Sus scrofa APOH – Beta-2-glycoprotein 1 [A0A286ZFW3]

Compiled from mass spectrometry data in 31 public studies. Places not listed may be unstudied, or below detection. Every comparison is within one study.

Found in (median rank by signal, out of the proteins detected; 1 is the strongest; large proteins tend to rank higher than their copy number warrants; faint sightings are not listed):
* blood plasma | #31 of 1000 (1 study)
* cerebrospinal fluid | #36 of 740 (1 study)
* breast | #120 of 2200 (1 study)
* blood serum | #54 of 320 (1 study)
* pituitary gland | #320 of 6400 (1 study)
* vocal fold | #190 of 1600 (1 study)
* longissimus dorsi muscle | #390 of 5100 (1 study)
* artery | #280 of 2100 (1 study)
* lung upper lobe | #340 of 2900 (1 study)
* lung | #460 of 4200 (2 studies, 220 to 700)
* glomerulus | #290 of 1400 (1 study)
* cecum | #470 of 3500 (1 study)
* lung lower lobe | #450 of 3200 (1 study)
* stomach fundus | #480 of 2400 (1 study)
* fermented sausage (Sus scrofa with Lactococcus lactis) | #450 of 1900 (1 study)
* heart | #500 of 2400 (1 study)
* proximal colon | #610 of 3500 (1 study)
* lung | #730 of 4600 (1 study)
* heart left ventricle | #730 of 2400 (2 studies, 550 to 910)
* ileum | #940 of 3300 (1 study)
* skeletal muscle | #940 of 3000 (1 study)
* stomach pylorus | #950 of 3000 (1 study)
* skeletal muscle | #490 of 780 (1 study)
* distal colon | #1000 of 3200 (1 study)
* liver | #1100 of 3700 (2 studies, 520 to 1700)
* small intestine submucosa | #670 of 1300 (1 study)
* pancreas | #1500 of 6500 (2 studies, 1300 to 1700)
* heart | #850 of 1400 (1 study)
* duodenum | #1400 of 3500 (1 study)
* endometrium | #1800 of 5100 (1 study)
* kidney | #2000 of 3300 (1 study)
* granulosa cells | #2400 of 4300 (1 study)

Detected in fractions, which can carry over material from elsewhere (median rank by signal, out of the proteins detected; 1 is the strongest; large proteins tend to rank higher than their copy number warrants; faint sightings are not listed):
* gastric parietal cells, stimulation-associated vesicles | #58 of 2400 (1 study)
* blood plasma, depleted of abundant proteins | #34 of 620 (2 studies, 30 to 38)
* gastric parietal cells, tubulovesicles | #87 of 2400 (1 study)
* breast, decellularized extracellular matrix | #120 of 1300 (1 study)
* blood serum, depleted of abundant proteins | #90 of 390 (1 study)
* artery, decellularized extracellular matrix | #430 of 2400 (1 study)

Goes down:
* abdominal sepsis with early APRV vs sham laparotomy [blood plasma of female Yorkshire pigs depleted of abundant proteins, 36 h into the experiment]: 1.6× (n=4)